Title: ratA (Ribosome association toxin RatA), Escherichia coli

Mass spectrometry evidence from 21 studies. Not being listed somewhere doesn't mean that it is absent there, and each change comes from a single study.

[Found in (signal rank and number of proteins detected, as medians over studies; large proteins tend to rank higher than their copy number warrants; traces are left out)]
cultured cells	#1100 of 2100 (16 studies, middle half 1000 to 1100)
cultured cells (Escherichia coli with Escherichia virus T7)	#1300 of 2700 (1 study)

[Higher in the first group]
Escherichia coli K-12 cells growing in LB; 90 min outgrowth vs stationary phase (0 min): 10-fold (n=2)
Escherichia coli ATCC 25922 grown to early stationary phase in Mueller-Hinton broth; nitroxoline-resistant mutant M1 vs wild type: 1.5-fold (n=4)
Escherichia coli cells grown in M9 minimal medium; glucose plus casamino acids vs glucose only, strain LY177: 1.7-fold (n=3)
soluble fraction of E. coli delta metC cells grown in minimal medium to stationary phase; Resc4 expression vs natural metC expression: 2.1-fold (n=3)

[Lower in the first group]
Escherichia coli K-12 cultures grown in LB; carbon starvation (4 h in M9 salts without carbon) vs exponential growth in LB: 3.8-fold (n=2)
Escherichia coli BW25113 cells grown in Mueller Hinton broth, stationary phase; tolC ybjP double deletion vs wild type, stationary phase: 1.8-fold (n=3)